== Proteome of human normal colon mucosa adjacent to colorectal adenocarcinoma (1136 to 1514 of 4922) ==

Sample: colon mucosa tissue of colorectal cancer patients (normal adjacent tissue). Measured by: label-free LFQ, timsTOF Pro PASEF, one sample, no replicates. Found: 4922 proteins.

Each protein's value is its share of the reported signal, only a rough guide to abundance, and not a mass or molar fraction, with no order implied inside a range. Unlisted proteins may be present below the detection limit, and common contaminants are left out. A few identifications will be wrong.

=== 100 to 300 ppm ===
{"gene": "ACP1", "protein": "Low molecular weight phosphotyrosine protein phosphatase"}
{"gene": "ACSF2", "protein": "Medium-chain acyl-CoA ligase ACSF2, mitochondrial"}
{"gene": "ACSL3", "protein": "Fatty acid CoA ligase Acsl3"}
{"gene": "ACSS1", "protein": "Acetyl-coenzyme A synthetase 2-like, mitochondrial"}
{"gene": "ADAR", "protein": "Double-stranded RNA-specific adenosine deaminase"}
{"gene": "AGPS", "protein": "Alkyldihydroxyacetonephosphate synthase, peroxisomal"}
{"gene": "AGRN", "protein": "Agrin"}
{"gene": "AHSA1", "protein": "Activator of 90 kDa heat shock protein ATPase homolog 1"}
{"gene": "AIMP2", "protein": "Aminoacyl tRNA synthase complex-interacting multifunctional protein 2"}
{"gene": "ANPEP", "protein": "Aminopeptidase N"}
{"gene": "AP1G1", "protein": "AP-1 complex subunit gamma-1"}
{"gene": "APOD", "protein": "Apolipoprotein D"}
{"gene": "APPL1", "protein": "DCC-interacting protein 13-alpha"}
{"gene": "ARFIP1", "protein": "Arfaptin-1"}
{"gene": "ARPC1A", "protein": "Actin-related protein 2/3 complex subunit 1A"}
{"gene": "ATP5ME", "protein": "ATP synthase F(0) complex subunit e, mitochondrial"}
{"gene": "AZGP1", "protein": "Zinc-alpha-2-glycoprotein"}
{"gene": "BPNT1", "protein": "3'(2'),5'-bisphosphate nucleotidase 1"}
{"gene": "C1R", "protein": "Complement C1r subcomponent"}
{"gene": "CAB39", "protein": "Calcium-binding protein 39"}
{"gene": "CALU", "protein": "Calumenin"}
{"gene": "CAPN5", "protein": "Calpain-5"}
{"gene": "CARS1", "protein": "Cysteine--tRNA ligase, cytoplasmic"}
{"gene": "CASP7", "protein": "Caspase-7"}
{"gene": "CBX3", "protein": "Chromobox protein homolog 3"}
{"gene": "CCDC47", "protein": "PAT complex subunit CCDC47"}
{"gene": "CD2AP", "protein": "CD2-associated protein"}
{"gene": "CD59", "protein": "CD59 glycoprotein"}
{"gene": "CD9", "protein": "CD9 antigen"}
{"gene": "CHD4", "protein": "Chromodomain-helicase-DNA-binding protein 4"}
{"gene": "CHMP4B", "protein": "Charged multivesicular body protein 4b"}
{"gene": "CNN1", "protein": "Calponin-1"}
{"gene": "COL15A1", "protein": "Collagen alpha-1(XV) chain"}
{"gene": "COTL1", "protein": "Coactosin-like protein"}
{"gene": "CRIP2", "protein": "Cysteine-rich protein 2"}
{"gene": "CSDE1", "protein": "Cold shock domain-containing protein E1"}
{"gene": "CSNK2A1/CSNK2A3", "protein": "Casein kinase II subunit alpha"}
{"gene": "CTBP1", "protein": "C-terminal-binding protein 1"}
{"gene": "CTTN", "protein": "Src substrate cortactin"}
{"gene": "CUL2", "protein": "Cullin-2"}
{"gene": "CUTA", "protein": "Protein CutA"}
{"gene": "DCTPP1", "protein": "dCTP pyrophosphatase 1"}
{"gene": "DHRS11", "protein": "Dehydrogenase/reductase SDR family member 11"}
{"gene": "DHRS7", "protein": "Dehydrogenase/reductase SDR family member 7"}
{"gene": "DIABLO", "protein": "Diablo IAP-binding mitochondrial protein"}
{"gene": "DNAJC13", "protein": "DnaJ homolog subfamily C member 13"}
{"gene": "DPP7", "protein": "Dipeptidyl peptidase 2"}
{"gene": "ECHDC1", "protein": "Ethylmalonyl-CoA decarboxylase"}
{"gene": "ECI2", "protein": "Enoyl-CoA delta isomerase 2"}
{"gene": "ECPAS", "protein": "Proteasome adapter and scaffold protein ECM29"}
{"gene": "EIF3D", "protein": "Eukaryotic translation initiation factor 3 subunit D"}
{"gene": "EIF3G", "protein": "Eukaryotic translation initiation factor 3 subunit G"}
{"gene": "EIF5", "protein": "Eukaryotic translation initiation factor 5"}
{"gene": "ELOC", "protein": "Elongin-C"}
{"gene": "F11R", "protein": "Junctional adhesion molecule A"}
{"gene": "FBL", "protein": "rRNA 2'-O-methyltransferase fibrillarin"}
{"gene": "FBN2", "protein": "Fibrillin-2"}
{"gene": "FDPS", "protein": "Farnesyl pyrophosphate synthase"}
{"gene": "FLII", "protein": "Protein flightless-1 homolog"}
{"gene": "GAA", "protein": "Lysosomal alpha-glucosidase"}
{"gene": "GALNT3", "protein": "Polypeptide N-acetylgalactosaminyltransferase 3"}
{"gene": "GCG", "protein": "Pro-glucagon"}
{"gene": "GET3", "protein": "ATPase GET3"}
{"gene": "GLRX", "protein": "Glutaredoxin-1"}
{"gene": "GMPPA", "protein": "Mannose-1-phosphate guanylyltransferase regulatory subunit alpha"}
{"gene": "GMPPB", "protein": "Mannose-1-phosphate guanylyltransferase catalytic subunit beta"}
{"gene": "GNE", "protein": "Bifunctional UDP-N-acetylglucosamine 2-epimerase/N-acetylmannosamine kinase"}
{"gene": "GPD1L", "protein": "Glycerol-3-phosphate dehydrogenase 1-like protein"}
{"gene": "GRB2", "protein": "Growth factor receptor-bound protein 2"}
{"gene": "GSPT1", "protein": "Eukaryotic peptide chain release factor GTP-binding subunit ERF3A"}
{"gene": "H1-0", "protein": "Histone H1.0"}
{"gene": "H2AC21", "protein": "Histone H2A type 2-B"}
{"gene": "HARS1", "protein": "Histidine--tRNA ligase, cytoplasmic"}
{"gene": "HCFC1", "protein": "Host cell factor 1"}
{"gene": "HDAC1", "protein": "Histone deacetylase 1"}
{"gene": "HEBP2", "protein": "Heme-binding protein 2"}
{"gene": "HEPH", "protein": "Hephaestin"}
{"gene": "HIBADH", "protein": "3-hydroxyisobutyrate dehydrogenase, mitochondrial"}
{"gene": "HIGD1A/HIGD1C", "protein": "HIG1 domain family member 1A, mitochondrial"}
{"gene": "HNRNPDL", "protein": "Heterogeneous nuclear ribonucleoprotein D-like"}
{"gene": "HPCAL1", "protein": "Hippocalcin-like protein 1"}
{"gene": "HTATIP2", "protein": "Protein HTATIP2"}
{"gene": "IGF2R", "protein": "Cation-independent mannose-6-phosphate receptor"}
{"gene": "IGHV3-30-5/IGHV3-30", "protein": "Immunoglobulin heavy variable 3-30-5"}
{"gene": "IGHV4-38-2/IGHV4-30-4/IGHV4-61/…", "protein": "Immunoglobulin heavy variable 4-38-2"}
{"gene": "IPO7", "protein": "Importin-7"}
{"gene": "ISOC1", "protein": "Isochorismatase domain-containing protein 1"}
{"gene": "ISOC2", "protein": "Isochorismatase domain-containing protein 2"}
{"gene": "ITGA1", "protein": "Integrin alpha-1"}
{"gene": "ITGB2", "protein": "Integrin beta-2"}
{"gene": "KANK2", "protein": "KN motif and ankyrin repeat domain-containing protein 2"}
{"gene": "LGMN", "protein": "Legumain"}
{"gene": "LIMS1", "protein": "LIM and senescent cell antigen-like-containing domain protein 1"}
{"gene": "LRRC47", "protein": "Leucine-rich repeat-containing protein 47"}
{"gene": "MAN2A1", "protein": "Alpha-mannosidase 2"}
{"gene": "MCCC1", "protein": "Methylcrotonoyl-CoA carboxylase subunit alpha, mitochondrial"}
{"gene": "MFAP5", "protein": "Microfibrillar-associated protein 5"}
{"gene": "MON2", "protein": "Protein MON2 homolog"}
{"gene": "MT-CO2", "protein": "Cytochrome c oxidase subunit 2"}
{"gene": "MUC5B", "protein": "Mucin-5B"}
{"gene": "MYH10", "protein": "Myosin-10"}
{"gene": "MYO18A", "protein": "Unconventional myosin-XVIIIa"}
{"gene": "MYO1E", "protein": "Unconventional myosin-Ie"}
{"gene": "NAP1L1", "protein": "Nucleosome assembly protein 1-like 1"}
{"gene": "NAXE", "protein": "NAD(P)H-hydrate epimerase"}
{"gene": "NCAM1", "protein": "Neural cell adhesion molecule 1"}
{"gene": "NDUFA10", "protein": "NADH dehydrogenase [ubiquinone] 1 alpha subcomplex subunit 10, mitochondrial"}
{"gene": "NDUFAB1", "protein": "Acyl carrier protein, mitochondrial"}
{"gene": "NDUFB10", "protein": "NADH dehydrogenase [ubiquinone] 1 beta subcomplex subunit 10"}
{"gene": "NIBAN1", "protein": "Protein Niban 1"}
{"gene": "NID2", "protein": "Nidogen-2"}
{"gene": "NIPSNAP2", "protein": "Protein NipSnap homolog 2"}
{"gene": "NSUN2", "protein": "RNA cytosine C(5)-methyltransferase NSUN2"}
{"gene": "NUDT21", "protein": "Cleavage and polyadenylation specificity factor subunit 5"}
{"gene": "OSBP", "protein": "Oxysterol-binding protein 1"}
{"gene": "PAK2", "protein": "Serine/threonine-protein kinase PAK 2"}
{"gene": "PBLD", "protein": "Phenazine biosynthesis-like domain-containing protein"}
{"gene": "PDLIM3", "protein": "PDZ and LIM domain protein 3"}
{"gene": "PDLIM5", "protein": "PDZ and LIM domain protein 5"}
{"gene": "PFKFB2", "protein": "6-phosphofructo-2-kinase/fructose-2,6-bisphosphatase 2"}
{"gene": "PLD3", "protein": "5'-3' exonuclease PLD3"}
{"gene": "PLXNB2", "protein": "Plexin-B2"}
{"gene": "PML", "protein": "Protein PML"}
{"gene": "PNPO", "protein": "Pyridoxine-5'-phosphate oxidase"}
{"gene": "POR", "protein": "NADPH--cytochrome P450 reductase"}
{"gene": "PSMB2", "protein": "Proteasome subunit beta type-2"}
{"gene": "PSMB4", "protein": "Proteasome subunit beta type-4"}
{"gene": "PSMD4", "protein": "26S proteasome non-ATPase regulatory subunit 4"}
{"gene": "RAB18", "protein": "Ras-related protein Rab-18"}
{"gene": "RAB21", "protein": "Ras-related protein Rab-21"}
{"gene": "RAB27A", "protein": "Ras-related protein Rab-27A"}
{"gene": "RAB8A", "protein": "Ras-related protein Rab-8A"}
{"gene": "RCC2", "protein": "Protein RCC2"}
{"gene": "RECQL", "protein": "ATP-dependent DNA helicase Q1"}
{"gene": "RPA1", "protein": "Replication protein A 70 kDa DNA-binding subunit"}
{"gene": "RPL13A/RPL13AP3", "protein": "Large ribosomal subunit protein uL13"}
{"gene": "RPL22", "protein": "Large ribosomal subunit protein eL22"}
{"gene": "RPL28", "protein": "Large ribosomal subunit protein eL28"}
{"gene": "RPL9", "protein": "Large ribosomal subunit protein uL6"}
{"gene": "RPS10", "protein": "Small ribosomal subunit protein eS10"}
{"gene": "RPS11", "protein": "Small ribosomal subunit protein uS17"}
{"gene": "RPS14", "protein": "Small ribosomal subunit protein uS11"}
{"gene": "RPS19", "protein": "Small ribosomal subunit protein eS19"}
{"gene": "RPS24", "protein": "Small ribosomal subunit protein eS24"}
{"gene": "RPS6KA1", "protein": "Ribosomal protein S6 kinase alpha-1"}
{"gene": "RPS7", "protein": "Small ribosomal subunit protein eS7"}
{"gene": "S100A11", "protein": "Protein S100-A11"}
{"gene": "S100P", "protein": "Protein S100-P"}
{"gene": "SACM1L", "protein": "Phosphatidylinositol-3-phosphatase SAC1"}
{"gene": "SART3", "protein": "Spliceosome associated factor 3, U4/U6 recycling protein"}
{"gene": "SCARB2", "protein": "Lysosome membrane protein 2"}
{"gene": "SEC11C", "protein": "Signal peptidase complex catalytic subunit SEC11C"}
{"gene": "SEC13", "protein": "Protein SEC13 homolog"}
{"gene": "SEC23IP", "protein": "SEC23-interacting protein"}
{"gene": "SEPTIN1", "protein": "Septin-1"}
{"gene": "SERPIND1", "protein": "Heparin cofactor 2"}
{"gene": "SF3A3", "protein": "Splicing factor 3A subunit 3"}
{"gene": "SFXN1", "protein": "Sideroflexin-1"}
{"gene": "SHMT2", "protein": "Serine hydroxymethyltransferase, mitochondrial"}
{"gene": "SHTN1", "protein": "Shootin-1"}
{"gene": "SKP1", "protein": "S-phase kinase-associated protein 1"}
{"gene": "SLC25A12", "protein": "Electrogenic aspartate/glutamate antiporter SLC25A12, mitochondrial"}
{"gene": "SLC25A13", "protein": "Electrogenic aspartate/glutamate antiporter SLC25A13, mitochondrial"}
{"gene": "SLC3A2", "protein": "Amino acid transporter heavy chain SLC3A2"}
{"gene": "SLC44A1", "protein": "Choline transporter-like protein 1"}
{"gene": "SNX4", "protein": "Sorting nexin-4"}
{"gene": "SNX5", "protein": "Sorting nexin-5"}
{"gene": "SPCS3", "protein": "Signal peptidase complex subunit 3"}
{"gene": "SRP72", "protein": "Signal recognition particle subunit SRP72"}
{"gene": "SRSF6", "protein": "Serine/arginine-rich splicing factor 6"}
{"gene": "SSR1", "protein": "Translocon-associated protein subunit alpha"}
{"gene": "ST14", "protein": "Suppressor of tumorigenicity 14 protein"}
{"gene": "ST6GALNAC1", "protein": "Alpha-N-acetylgalactosaminide alpha-2,6-sialyltransferase 1"}
{"gene": "SUGT1", "protein": "Protein SGT1 homolog"}
{"gene": "SULT1A1", "protein": "Sulfotransferase 1A1"}
{"gene": "SYNE2", "protein": "Nesprin-2"}
{"gene": "SYNPO2", "protein": "Synaptopodin-2"}
{"gene": "SYPL1", "protein": "Synaptophysin-like protein 1"}
{"gene": "TFG", "protein": "Protein TFG"}
{"gene": "TIMM50", "protein": "Mitochondrial import inner membrane translocase subunit TIM50"}
{"gene": "TKFC", "protein": "Triokinase/FMN cyclase"}
{"gene": "TMX1", "protein": "Thioredoxin-related transmembrane protein 1"}
{"gene": "TOMM22", "protein": "Mitochondrial import receptor subunit TOM22 homolog"}
{"gene": "TOMM40", "protein": "Mitochondrial import receptor subunit TOM40 homolog"}
{"gene": "TOP1", "protein": "DNA topoisomerase 1"}
{"gene": "TTC38", "protein": "Tetratricopeptide repeat protein 38"}
{"gene": "TXNRD1", "protein": "Thioredoxin reductase 1, cytoplasmic"}
{"gene": "UAP1", "protein": "UDP-N-acetylhexosamine pyrophosphorylase"}
{"gene": "UBA2", "protein": "SUMO-activating enzyme subunit 2"}
{"gene": "UBE2V1", "protein": "Ubiquitin-conjugating enzyme E2 variant 1"}
{"gene": "UCHL1", "protein": "Ubiquitin carboxyl-terminal hydrolase isozyme L1"}
{"gene": "USP9X", "protein": "Ubiquitin carboxyl-terminal hydrolase 9X"}
{"gene": "VAMP3", "protein": "Vesicle-associated membrane protein 3"}
{"gene": "VCAN", "protein": "Versican core protein"}
{"gene": "VILL", "protein": "Villin-like protein"}
{"gene": "VTA1", "protein": "Vacuolar protein sorting-associated protein VTA1 homolog"}
{"gene": "XPNPEP1", "protein": "Xaa-Pro aminopeptidase 1"}
{"gene": "XRN2", "protein": "5'-3' exoribonuclease 2"}

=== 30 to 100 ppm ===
{"symbol": "AATF", "protein name": "Protein AATF"}
{"symbol": "ABCF1", "protein name": "ATP-binding cassette sub-family F member 1"}
{"symbol": "ACAD9", "protein name": "Complex I assembly factor ACAD9, mitochondrial"}
{"symbol": "ACAT2", "protein name": "Acetyl-CoA acetyltransferase, cytosolic"}
{"symbol": "ACIN1", "protein name": "Apoptotic chromatin condensation inducer in the nucleus"}
{"symbol": "ACOT1/ACOT2", "protein name": "Acyl-coenzyme A thioesterase 1"}
{"symbol": "ACOT9", "protein name": "Acyl-coenzyme A thioesterase 9, mitochondrial"}
{"symbol": "ACOX1", "protein name": "Peroxisomal acyl-coenzyme A oxidase 1"}
{"symbol": "ACSS2", "protein name": "Acetyl-coenzyme A synthetase, cytoplasmic"}
{"symbol": "ACTBL2", "protein name": "Beta-actin-like protein 2"}
{"symbol": "AFM", "protein name": "Afamin"}
{"symbol": "AGL", "protein name": "Glycogen debranching enzyme"}
{"symbol": "AK1", "protein name": "Adenylate kinase isoenzyme 1"}
{"symbol": "ALAD", "protein name": "Delta-aminolevulinic acid dehydratase"}
{"symbol": "ALDH5A1", "protein name": "Succinate-semialdehyde dehydrogenase, mitochondrial"}
{"symbol": "ALYREF", "protein name": "THO complex subunit 4"}
{"symbol": "APOE", "protein name": "Apolipoprotein E"}
{"symbol": "ARFGEF2", "protein name": "Brefeldin A-inhibited guanine nucleotide-exchange protein 2"}
{"symbol": "ARSA", "protein name": "Arylsulfatase A"}
{"symbol": "ATAD3A", "protein name": "ATPase family AAA domain-containing protein 3A"}
{"symbol": "ATP5IF1", "protein name": "ATPase inhibitor, mitochondrial"}
{"symbol": "BANF1", "protein name": "Barrier-to-autointegration factor"}
{"symbol": "BUB3", "protein name": "Mitotic checkpoint protein BUB3"}
{"symbol": "C1QB", "protein name": "Complement C1q subcomponent subunit B"}
{"symbol": "C5", "protein name": "Complement C5"}
{"symbol": "CA12", "protein name": "Carbonic anhydrase 12"}
{"symbol": "CACYBP", "protein name": "Calcyclin-binding protein"}
{"symbol": "CAPRIN1", "protein name": "Caprin-1"}
{"symbol": "CARMIL1", "protein name": "F-actin-uncapping protein LRRC16A"}
{"symbol": "CASP6", "protein name": "Caspase-6"}
{"symbol": "CD163", "protein name": "Scavenger receptor cysteine-rich type 1 protein M130"}
{"symbol": "CD163L1", "protein name": "Scavenger receptor cysteine-rich type 1 protein M160"}
{"symbol": "CD44", "protein name": "CD44 antigen"}
{"symbol": "CDK5RAP3", "protein name": "CDK5 regulatory subunit-associated protein 3"}
{"symbol": "CES1", "protein name": "Liver carboxylesterase 1"}
{"symbol": "CFI", "protein name": "Complement factor I"}
{"symbol": "CGN", "protein name": "Cingulin"}
{"symbol": "CLC", "protein name": "Galectin-10"}
{"symbol": "CLTA", "protein name": "Clathrin light chain A"}
{"symbol": "CNN2", "protein name": "Calponin-2"}
{"symbol": "CNOT1", "protein name": "CCR4-NOT transcription complex subunit 1"}
{"symbol": "CNP", "protein name": "2',3'-cyclic-nucleotide 3'-phosphodiesterase"}
{"symbol": "COL28A1", "protein name": "Collagen alpha-1(XXVIII) chain"}
{"symbol": "COLGALT1", "protein name": "Procollagen galactosyltransferase 1"}
{"symbol": "COX6B1", "protein name": "Cytochrome c oxidase subunit 6B1"}
{"symbol": "COX7A2L", "protein name": "Cytochrome c oxidase subunit 7A2-like, mitochondrial"}
{"symbol": "CPVL", "protein name": "Probable serine carboxypeptidase CPVL"}
{"symbol": "CUL3", "protein name": "Cullin-3"}
{"symbol": "CUL4A", "protein name": "Cullin-4A"}
{"symbol": "DARS2", "protein name": "Aspartate--tRNA ligase, mitochondrial"}
{"symbol": "DAZAP1", "protein name": "DAZ-associated protein 1"}
{"symbol": "DCPS", "protein name": "m7GpppX diphosphatase"}
{"symbol": "DDX46", "protein name": "Probable ATP-dependent RNA helicase DDX46"}
{"symbol": "DIAPH1", "protein name": "Protein diaphanous homolog 1"}
{"symbol": "DKC1", "protein name": "H/ACA ribonucleoprotein complex subunit DKC1"}
{"symbol": "DMD", "protein name": "Dystrophin"}
{"symbol": "DNAJC3", "protein name": "DnaJ homolog subfamily C member 3"}
{"symbol": "DPM1", "protein name": "Dolichol-phosphate mannosyltransferase subunit 1"}
{"symbol": "EIF1/EIF1B", "protein name": "Eukaryotic translation initiation factor 1"}
{"symbol": "EIF4G2", "protein name": "Eukaryotic translation initiation factor 4 gamma 2"}
{"symbol": "EIF5B", "protein name": "Eukaryotic translation initiation factor 5B"}
{"symbol": "ELOB", "protein name": "Elongin-B"}
{"symbol": "ESYT2", "protein name": "Extended synaptotagmin-2"}
{"symbol": "FBLN2", "protein name": "Fibulin-2"}
{"symbol": "FBLN5", "protein name": "Fibulin-5"}
{"symbol": "FIS1", "protein name": "Mitochondrial fission 1 protein"}
{"symbol": "FKBP9", "protein name": "Peptidyl-prolyl cis-trans isomerase FKBP9"}
{"symbol": "FLOT2", "protein name": "Flotillin-2"}
{"symbol": "GBP1", "protein name": "Guanylate-binding protein 1"}
{"symbol": "GLB1", "protein name": "Beta-galactosidase"}
{"symbol": "GLRX3", "protein name": "Glutaredoxin-3"}
{"symbol": "GNA11", "protein name": "Guanine nucleotide-binding protein subunit alpha-11"}
{"symbol": "GNA13", "protein name": "Guanine nucleotide-binding protein subunit alpha-13"}
{"symbol": "GNB1", "protein name": "Guanine nucleotide-binding protein G(I)/G(S)/G(T) subunit beta-1"}
{"symbol": "GNG2", "protein name": "Guanine nucleotide-binding protein G(I)/G(S)/G(O) subunit gamma-2"}
{"symbol": "GNPNAT1", "protein name": "Glucosamine 6-phosphate N-acetyltransferase"}
{"symbol": "GOLGA3", "protein name": "Golgin subfamily A member 3"}
{"symbol": "GOLIM4", "protein name": "Golgi integral membrane protein 4"}
{"symbol": "GORASP2", "protein name": "Golgi reassembly-stacking protein 2"}
{"symbol": "GSTM2", "protein name": "Glutathione S-transferase Mu 2"}
{"symbol": "GTF2I", "protein name": "General transcription factor II-I"}
{"symbol": "GUSB", "protein name": "Beta-glucuronidase"}
{"symbol": "HACD3", "protein name": "Very-long-chain (3R)-3-hydroxyacyl-CoA dehydratase 3"}
{"symbol": "HBG1/HBG2", "protein name": "Hemoglobin subunit gamma-1"}
{"symbol": "HEBP1", "protein name": "Heme-binding protein 1"}
{"symbol": "HMGCL", "protein name": "Hydroxymethylglutaryl-CoA lyase, mitochondrial"}
{"symbol": "HNMT", "protein name": "Histamine N-methyltransferase"}
{"symbol": "HP1BP3", "protein name": "Heterochromatin protein 1-binding protein 3"}
{"symbol": "HSD17B2", "protein name": "17-beta-hydroxysteroid dehydrogenase type 2"}
{"symbol": "IDH3G", "protein name": "Isocitrate dehydrogenase [NAD] subunit gamma, mitochondrial"}
{"symbol": "IGFBP2", "protein name": "Insulin-like growth factor-binding protein 2"}
{"symbol": "IGKV3-15/IGKV3D-15", "protein name": "Immunoglobulin kappa variable 3-15"}
{"symbol": "IGLV3-21", "protein name": "Immunoglobulin lambda variable 3-21"}
{"symbol": "ILVBL", "protein name": "2-hydroxyacyl-CoA lyase 2"}
{"symbol": "ITGA2", "protein name": "Integrin alpha-2"}
{"symbol": "ITGAV", "protein name": "Integrin alpha-V"}
{"symbol": "ITPR3", "protein name": "Inositol 1,4,5-trisphosphate-gated calcium channel ITPR3"}
{"symbol": "KHDRBS1", "protein name": "KH domain-containing, RNA-binding, signal transduction-associated protein 1"}
{"symbol": "KLC4", "protein name": "Kinesin light chain 4"}
{"symbol": "LSM2", "protein name": "U6 snRNA-associated Sm-like protein LSm2"}
{"symbol": "LXN", "protein name": "Latexin"}
{"symbol": "MAOB", "protein name": "Amine oxidase [flavin-containing] B"}
{"symbol": "MAT2B", "protein name": "Methionine adenosyltransferase 2 subunit beta"}
{"symbol": "MFAP2", "protein name": "Microfibrillar-associated protein 2"}
{"symbol": "MRC1", "protein name": "Macrophage mannose receptor 1"}
{"symbol": "MYADM", "protein name": "Myeloid-associated differentiation marker"}
{"symbol": "MYBBP1A", "protein name": "Myb-binding protein 1A"}
{"symbol": "MYO5B", "protein name": "Unconventional myosin-Vb"}
{"symbol": "NDUFA2", "protein name": "NADH dehydrogenase [ubiquinone] 1 alpha subcomplex subunit 2"}
{"symbol": "NDUFB4", "protein name": "NADH dehydrogenase [ubiquinone] 1 beta subcomplex subunit 4"}
{"symbol": "NDUFB6", "protein name": "NADH dehydrogenase [ubiquinone] 1 beta subcomplex subunit 6"}
{"symbol": "NDUFS7", "protein name": "NADH dehydrogenase [ubiquinone] iron-sulfur protein 7, mitochondrial"}
{"symbol": "NDUFS8", "protein name": "NADH dehydrogenase [ubiquinone] iron-sulfur protein 8, mitochondrial"}
{"symbol": "NME3", "protein name": "Nucleoside diphosphate kinase 3"}
{"symbol": "NSFL1C", "protein name": "NSFL1 cofactor p47"}
{"symbol": "NT5DC1", "protein name": "5'-nucleotidase domain-containing protein 1"}
{"symbol": "NUDT5", "protein name": "ADP-sugar pyrophosphatase"}
{"symbol": "OCIAD2", "protein name": "OCIA domain-containing protein 2"}
{"symbol": "OXCT1", "protein name": "Succinyl-CoA:3-ketoacid coenzyme A transferase 1, mitochondrial"}
{"symbol": "OXSR1", "protein name": "Serine/threonine-protein kinase OSR1"}
{"symbol": "PAFAH1B3", "protein name": "Platelet-activating factor acetylhydrolase IB subunit alpha1"}
{"symbol": "PCBD1", "protein name": "Pterin-4-alpha-carbinolamine dehydratase"}
{"symbol": "PDCD6", "protein name": "Programmed cell death protein 6"}
{"symbol": "PEPD", "protein name": "Xaa-Pro dipeptidase"}
{"symbol": "PKP3", "protein name": "Plakophilin-3"}
{"symbol": "PLCB3", "protein name": "1-phosphatidylinositol 4,5-bisphosphate phosphodiesterase beta-3"}
{"symbol": "PMPCB", "protein name": "Mitochondrial-processing peptidase subunit beta"}
{"symbol": "PNPT1", "protein name": "Polyribonucleotide nucleotidyltransferase 1, mitochondrial"}
{"symbol": "PPM1A", "protein name": "Protein phosphatase 1A"}
{"symbol": "PPP3CA", "protein name": "Protein phosphatase 3 catalytic subunit alpha"}
{"symbol": "PRMT5", "protein name": "Protein arginine N-methyltransferase 5"}
{"symbol": "PSMA2", "protein name": "Proteasome subunit alpha type-2"}
{"symbol": "PSMB3", "protein name": "Proteasome subunit beta type-3"}
{"symbol": "PSMD7", "protein name": "26S proteasome non-ATPase regulatory subunit 7"}
{"symbol": "PSPC1", "protein name": "Paraspeckle component 1"}
{"symbol": "PTPN6", "protein name": "Tyrosine-protein phosphatase non-receptor type 6"}
{"symbol": "PUF60", "protein name": "Poly(U)-binding-splicing factor PUF60"}
{"symbol": "RAB1A", "protein name": "Ras-related protein Rab-1A"}
{"symbol": "RAB25", "protein name": "Ras-related protein Rab-25"}
{"symbol": "RAD50", "protein name": "DNA repair protein RAD50"}
{"symbol": "RANGAP1", "protein name": "Ran GTPase-activating protein 1"}
{"symbol": "RAPGEF6", "protein name": "Rap guanine nucleotide exchange factor 6"}
{"symbol": "RBM39", "protein name": "RNA-binding protein 39"}
{"symbol": "RHOG", "protein name": "Rho-related GTP-binding protein RhoG"}
{"symbol": "RNASET2", "protein name": "Ribonuclease T2"}
{"symbol": "RPL23", "protein name": "Large ribosomal subunit protein uL14"}
{"symbol": "RPL35A", "protein name": "Large ribosomal subunit protein eL33"}
{"symbol": "S100A16", "protein name": "Protein S100-A16"}
{"symbol": "SBDS", "protein name": "Ribosome maturation protein SBDS"}
{"symbol": "SCGN", "protein name": "Secretagogin"}
{"symbol": "SEC61G", "protein name": "Protein transport protein Sec61 subunit gamma"}
{"symbol": "SEC63", "protein name": "Translocation protein SEC63 homolog"}
{"symbol": "SERPINF1", "protein name": "Pigment epithelium-derived factor"}
{"symbol": "SF1", "protein name": "Splicing factor 1"}
{"symbol": "SNRNP70", "protein name": "U1 small nuclear ribonucleoprotein 70 kDa"}
{"symbol": "SNTB2", "protein name": "Beta-2-syntrophin"}
{"symbol": "SNX1", "protein name": "Sorting nexin-1"}
{"symbol": "SPR", "protein name": "Sepiapterin reductase"}
{"symbol": "SRRT", "protein name": "Serrate RNA effector molecule homolog"}
{"symbol": "STAB1", "protein name": "Stabilin-1"}
{"symbol": "STIM1", "protein name": "Stromal interaction molecule 1"}
{"symbol": "STMN1", "protein name": "Stathmin"}
{"symbol": "STT3B", "protein name": "Dolichyl-diphosphooligosaccharide--protein glycosyltransferase subunit STT3B"}
{"symbol": "STX8", "protein name": "Syntaxin-8"}
{"symbol": "SUMF2", "protein name": "Inactive C-alpha-formylglycine-generating enzyme 2"}
{"symbol": "SUPT16H", "protein name": "FACT complex subunit SPT16"}
{"symbol": "SURF4", "protein name": "Surfeit locus protein 4"}
{"symbol": "TARDBP", "protein name": "TAR DNA-binding protein 43"}
{"symbol": "TBL2", "protein name": "Transducin beta-like protein 2"}
{"symbol": "THBS1", "protein name": "Thrombospondin-1"}
{"symbol": "TIMM44", "protein name": "Mitochondrial import inner membrane translocase subunit TIM44"}
{"symbol": "TINAGL1", "protein name": "Tubulointerstitial nephritis antigen-like"}
{"symbol": "TMED5", "protein name": "Transmembrane emp24 domain-containing protein 5"}
{"symbol": "TOP2B", "protein name": "DNA topoisomerase 2-beta"}
{"symbol": "TOR1AIP1", "protein name": "Torsin-1A-interacting protein 1"}
{"symbol": "TPMT", "protein name": "Thiopurine S-methyltransferase"}
{"symbol": "TUBA1C", "protein name": "Tubulin alpha-1C chain"}
{"symbol": "UBE2K", "protein name": "Ubiquitin-conjugating enzyme E2 K"}
{"symbol": "VAPB", "protein name": "Vesicle-associated membrane protein-associated protein B/C"}
{"symbol": "XPO7", "protein name": "Exportin-7"}
{"symbol": "ZC3HAV1", "protein name": "Zinc finger CCCH-type antiviral protein 1"}